== WRNIP1 (ATPase WRNIP1), Homo sapiens [Q96S55] (entries 1 to 202 of 606) ==

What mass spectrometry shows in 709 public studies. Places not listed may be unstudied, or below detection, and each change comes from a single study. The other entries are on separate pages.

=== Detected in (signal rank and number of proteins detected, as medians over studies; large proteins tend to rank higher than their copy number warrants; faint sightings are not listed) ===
* SW1463 cells | #580 of 8600 (1 study)
* pancreatic stroma | #550 of 5300 (1 study)
* osteosarcoma cells | #640 of 7100 (1 study)
* MD55A3 cells | #850 of 7700 (1 study)
* colon cancer cells | #830 of 6100 (1 study)
* VL-17A cells | #860 of 6100 (1 study)
* iPSC-derived retinal pigment epithelium | #1000 of 7600 (1 study)
* exocrine pancreas parenchyma | #930 of 5900 (1 study)
* KG-1 cells | #1000 of 6000 (1 study)
* medulloblastoma tumor | #1200 of 8300 (1 study)
* T-ALL cells | #1200 of 7500 (1 study)
* CD34+ hematopoietic stem/progenitor cells | #1100 of 7000 (1 study)
* GSC456 glioblastoma stem cells | #1100 of 7000 (1 study)
* K029A cells | #1100 of 6600 (1 study)
* peripheral blood leukocytes | #890 of 4100 (1 study)
* trophectoderm-like cells | #1300 of 8600 (1 study)
* MelJuSo cells | #1300 of 6700 (1 study)
* vertebra bone marrow | #1100 of 5400 (1 study)
* dermis | #790 of 2500 (2 studies, 120 to 1500)
* LPS141 cells | #1300 of 6600 (1 study)
* SNU-C5 cells (Homo sapiens with Escherichia coli) | #1500 of 9100 (1 study)
* mobilized peripheral blood CD34+ cells | #1500 of 8300 (1 study)
* SNU-C5 cells | #1500 of 8000 (1 study)
* LP-1 cells | #1500 of 8100 (1 study)
* C3A cells | #1000 of 3400 (1 study)
* lymphoma cell lines | #1600 of 9100 (1 study)
* A2780 cells | #1500 of 7300 (3 studies, 1400 to 2000)
* LS180 cells | #1800 of 11000 (1 study)
* cancer cell lines | #1500 of 6900 (2 studies, 1100 to 1900)
* medulloblastoma | #1600 of 7700 (2 studies, 1200 to 2000)
* pancreatic neuroendocrine neoplasm | #1500 of 7000 (1 study)
* HEK293T cells (Homo sapiens with Severe acute respiratory syndrome coronavirus 2) | #1300 of 5200 (1 study)
* MEG-01 cells | #1600 of 7300 (2 studies)
* PeTa cells | #1100 of 3700 (1 study)
* AML blasts | #1400 of 5800 (2 studies, 1300 to 1600)
* ME-1 cells | #1400 of 5800 (1 study)
* SaOS-2 cells | #1400 of 5400 (2 studies, 1100 to 1700)
* WaGa cells (Homo sapiens with Merkel cell polyomavirus) | #1200 of 4200 (1 study)
* Merkel cell carcinoma xenograft tumor (Homo sapiens with Mus musculus) | #2000 of 11000 (1 study)
* LNCaP AI cells | #1600 of 6700 (1 study)
* dentate gyrus | #1400 of 4900 (1 study)
* LM2 cells | #1700 of 7400 (1 study)
* KG-1a cells | #1500 of 6000 (1 study)
* SCC13 cells | #1300 of 4400 (1 study)
* MDA-MB-468 cells | #1500 of 6200 (4 studies, 1100 to 2600)
* NALM-6 cells | #1800 of 8100 (1 study)
* giant cell tumor of bone cells | #1700 of 7000 (1 study)
* B cells | #1400 of 4900 (2 studies, 1300 to 1500)
* PSN1 cells | #1900 of 8900 (1 study)
* OV81.2 cells | #1700 of 7200 (1 study)
* MIA PaCa-2 cells | #1600 of 6100 (9 studies, middle half 1400 to 2000)
* leukemic stem/progenitor cells | #1800 of 7800 (1 study)
* ES-2 cells | #1400 of 4800 (1 study)
* UT-7 cells | #1600 of 5900 (1 study)
* Calu-3 cells | #1800 of 7400 (2 studies, 1200 to 2400)
* prostate tumor orthograft (Homo sapiens with Mus musculus) | #1200 of 3000 (1 study)
* skin tumor | #1700 of 6500 (1 study)
* intestine | #1100 of 2600 (1 study)
* Jurkat cells | #1700 of 6500 (15 studies, middle half 1500 to 2200)
* MDA-MB-231-LM2 cells | #1600 of 5600 (1 study)
* EGI-1 cells | #1600 of 5800 (1 study)
* Burkitt lymphoma tumor | #1500 of 4900 (1 study)
* MKL-1 cells (Homo sapiens with Merkel cell polyomavirus) | #1400 of 3900 (1 study)
* umbilical vein endothelial cells | #1700 of 5900 (3 studies, 1300 to 2100)
* urothelial cells (Homo sapiens with BK polyomavirus) | #1900 of 7500 (1 study)
* KARPAS-45 cells | #1300 of 3400 (1 study)
* tumor | #1800 of 6200 (1 study)
* DKFZ-BT40 cells | #1700 of 5600 (1 study)
* testis | #1700 of 5700 (1 study)
* neurons | #1800 of 5800 (1 study)
* urothelial cells | #2000 of 7500 (1 study)
* glioma stem cells | #2000 of 7000 (3 studies, 1900 to 4400)
* TEX cells | #2000 of 6800 (1 study)
* OPM-2 cells | #2200 of 8100 (1 study)
* OVCAR-8 cells | #1900 of 6300 (2 studies, 1500 to 2300)
* HepG2 cells | #1900 of 6400 (18 studies, middle half 1700 to 2300)
* Expi293F cells | #1400 of 3400 (1 study)
* iPSC-derived neuronal cells | #2100 of 7600 (1 study)
* prostate cancer cells | #2400 of 9600 (1 study)
* 22Rv1 cells | #1800 of 5100 (8 studies, middle half 1400 to 2200)
* prostate cancer organoids | #2100 of 7100 (1 study)
* telencephalic organoids | #1900 of 5900 (1 study)
* H1299 cells | #2100 of 7300 (3 studies, 1100 to 3800)
* SEM cells | #2300 of 8100 (1 study)
* peripheral blood leukemia cells | #1900 of 5600 (3 studies, 1700 to 2800)
* iPSC-derived dopaminergic neurons | #2400 of 8800 (1 study)
* HBLAK cells | #1200 of 2400 (1 study)
* osteoblasts | #2100 of 7100 (1 study)
* T47D cells | #1900 of 5700 (4 studies, 1500 to 2800)
* CHP-212 cells | #1100 of 1900 (1 study)
* pancreatic cancer cells | #2000 of 6300 (3 studies, 1800 to 3700)
* iPSC-derived cardioids | #1700 of 4600 (1 study)
* QBI-293 cells | #2200 of 7000 (1 study)
* SUM159PT cells | #1900 of 5600 (5 studies, 1700 to 3400)
* NCI-H660 cells | #2500 of 9500 (1 study)
* peripheral blood AML blasts | #1900 of 5500 (1 study)
* breast | #2000 of 5900 (1 study)
* bone marrow mesenchymal stem cells | #2200 of 7100 (1 study)
* AGS cells | #1900 of 5300 (3 studies, 1900 to 2200)
* Flp-In T-REx 293 cells | #2400 of 8300 (1 study)
* OECM-1 cells | #2100 of 6700 (1 study)
* HCT116 cells | #1900 of 5400 (32 studies, middle half 1500 to 2300)
* urothelial tumoroids | #1600 of 3800 (1 study)
* cortical plate | #1300 of 2600 (1 study)
* neural progenitor cells | #2300 of 7300 (3 studies, 2000 to 2700)
* RPMI-8226 cells | #2100 of 6200 (2 studies, 1900 to 2300)
* SK-MEL-28 cells | #2200 of 7000 (2 studies, 2100 to 2300)
* colon organoids | #2000 of 5400 (2 studies, 1900 to 2000)
* HEK293 cells | #2200 of 6900 (35 studies, middle half 1800 to 2700)
* colorectal cancer organoids | #2100 of 6300 (2 studies, 2100 to 2200)
* HL-60 cells | #2000 of 5400 (3 studies, 1900 to 2300)
* SET-2 cells | #2100 of 5900 (1 study)
* renal proximal tubular epithelial cells | #2300 of 7500 (1 study)
* MCF7 and T47D cells | #2300 of 7400 (1 study)
* AMO-1 cells | #2000 of 5300 (1 study)
* U-87 MG cells | #2400 of 7900 (2 studies, 1700 to 3200)
* pancreas | #2200 of 6200 (3 studies, 640 to 2300)
* OCI-AML2 cells | #2000 of 5200 (2 studies, 1700 to 2300)
* soleus muscle | #2100 of 5800 (1 study)
* HT-1080 cells | #2500 of 8200 (3 studies, 2200 to 2600)
* HEK293T cells | #2100 of 5700 (34 studies, middle half 1700 to 2700)
* HCCLM3 cells | #2100 of 5800 (1 study)
* renal proximal tubular epithelial cells (Homo sapiens with BK polyomavirus) | #2400 of 7500 (1 study)
* HT-29 cells | #2400 of 7500 (5 studies, 940 to 3500)
* double-positive cells | #2100 of 5800 (1 study)
* NCI-H292 cells | #2200 of 6000 (1 study)
* iPSC-derived neurons | #2400 of 7500 (4 studies, 1400 to 4100)
* placenta barrier model | #2400 of 7000 (1 study)
* urothelial tumor cells | #1700 of 3700 (1 study)
* H460 cells | #2300 of 6500 (1 study)
* SK-MEL-239 cells | #1900 of 4700 (1 study)
* iPSC-derived neural cells | #2600 of 8300 (1 study)
* A431 cells | #2500 of 8000 (2 studies, 1800 to 3300)
* LX-2 cells | #2400 of 7300 (2 studies, 2400 to 2500)
* stem cell-derived islets | #2000 of 4700 (1 study)
* H441 cells | #2500 of 7700 (2 studies, 2300 to 2800)
* AML cells | #2100 of 5400 (2 studies, 1300 to 2900)
* SK-N-BE(2) cells | #2300 of 6600 (2 studies, 2200 to 2500)
* MCF-7 cells | #2300 of 6100 (22 studies, middle half 1600 to 2500)
* MCF10A cells | #2400 of 6800 (6 studies, 820 to 3800)
* DKFZ-BT66 cells | #2200 of 5700 (1 study)
* 1321N1 cells | #3000 of 11000 (1 study)
* PNT1A cells | #2100 of 5300 (1 study)
* DAOY cells | #2300 of 5900 (2 studies)
* ventricular zone | #1500 of 2600 (1 study)
* Caco-2 cells | #2400 of 6800 (3 studies, 1600 to 2500)
* HK-2 cells (Homo sapiens with Severe acute respiratory syndrome coronavirus 2) | #2000 of 4300 (1 study)
* Flp-In 293 cells | #2600 of 7700 (1 study)
* chronic lymphocytic leukemia cells | #1800 of 3800 (3 studies, 1600 to 2700)
* OE33 cells | #2000 of 4600 (2 studies, 1600 to 2400)
* 143B cells | #2000 of 4500 (1 study)
* IGROV1 cells | #2100 of 5200 (1 study)
* SW480 cells | #2500 of 6900 (7 studies, 1300 to 3000)
* melanoma | #2600 of 7300 (3 studies, 1600 to 3200)
* exocrine pancreas | #2300 of 5800 (2 studies)
* Calu-3 cells (Homo sapiens with Severe acute respiratory syndrome coronavirus 2) | #2600 of 7400 (4 studies, 1200 to 2900)
* ARPE-19 cells | #2700 of 8300 (1 study)
* Hs 578T cells | #2300 of 5600 (2 studies, 2000 to 2600)
* pelvis bone marrow | #2200 of 5500 (1 study)
* gastric cancer cell lines | #2600 of 7500 (1 study)
* MM6 cells | #2300 of 5900 (1 study)
* pancreatic islets | #2300 of 5800 (2 studies, 2200 to 2500)
* MDA-MB-231 cells | #2200 of 5300 (26 studies, middle half 1700 to 2600)
* iPSC-derived cardiac cells | #2500 of 6800 (1 study)
* SH-SY5Y cells | #2600 of 7500 (11 studies, middle half 2400 to 3200)
* pheochromocytoma cells | #1800 of 3600 (1 study)
* MEL202 R625G-DEG cells | #2700 of 7900 (1 study)
* HEK293 Flp-In cells | #2800 of 8400 (1 study)
* RKO cells | #2400 of 5900 (7 studies, 1900 to 2600)
* T-REx-293 cells | #2600 of 7100 (2 studies, 1700 to 3500)
* cerebral organoids | #2700 of 7500 (3 studies, 1600 to 3700)
* U251 cells | #2500 of 6600 (2 studies, 1800 to 3200)
* jejunal enteroids | #2500 of 6700 (1 study)
* LS174T cells | #2100 of 4700 (2 studies, 1900 to 2400)
* KM12 cells | #2600 of 6700 (1 study)
* HAP1 cells | #2600 of 7100 (8 studies, middle half 2300 to 3100)
* synovial membrane | #2600 of 7000 (1 study)
* Hep3B2.1-7 cells | #2500 of 6600 (1 study)
* RT-112 cells | #1600 of 2600 (1 study)
* BT-474 cells | #2400 of 5800 (4 studies, 1800 to 3900)
* BE(2)-C cells | #2700 of 7400 (1 study)
* SNU-423 cells | #2600 of 6600 (1 study)
* HCT-15 cells | #2400 of 5900 (2 studies, 2200 to 2600)
* DU145 cells | #2500 of 6200 (2 studies, 2100 to 2800)
* OMM2.3 cells | #1800 of 3300 (1 study)
* DLD-1 cells | #3000 of 8900 (3 studies, 2300 to 4700)
* KURAMOCHI cells | #2300 of 5100 (1 study)
* LNCaP cells | #2500 of 6300 (5 studies, 1100 to 3300)
* NB4 cells | #2200 of 4900 (2 studies, 1900 to 2500)
* JJN-3 cells | #2900 of 8400 (1 study)
* CD4+ CAR-T cells | #2300 of 5100 (1 study)
* SW620 cells | #2600 of 6700 (4 studies, 1900 to 2900)
* JHOC-5 cells | #2700 of 6900 (2 studies, 2400 to 3000)
* U1 cells (Homo sapiens with Human immunodeficiency virus 1) | #2600 of 6400 (1 study)
* memory T cells | #2400 of 5500 (1 study)
* induced neurons | #2800 of 7600 (3 studies, 2200 to 3900)
* NB1 cells | #3000 of 8300 (2 studies, 2000 to 3900)
* OMM2.5 cells | #1900 of 3400 (1 study)
* NCI-H929 cells | #3000 of 8500 (1 study)
* ovarian carcinoma | #2200 of 4400 (1 study)
* Panc 10.05 cells | #2400 of 5500 (1 study)
* GP2d cells | #2600 of 6200 (1 study)